Proteasome subunit alpha type (A0A131XXH7), Ixodes ricinus

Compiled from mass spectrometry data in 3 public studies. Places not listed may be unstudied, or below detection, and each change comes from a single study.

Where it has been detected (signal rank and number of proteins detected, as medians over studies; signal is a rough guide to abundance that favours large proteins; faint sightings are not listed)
midgut; #220 of 820 (3 studies, 200 to 390)

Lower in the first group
5 days of feeding vs unfed [midgut of adult female Ixodes ricinus ticks]: 3.5x (n=3)
11 days after detachment vs unfed [midgut of adult female Ixodes ricinus ticks]: 2.9x (n=3)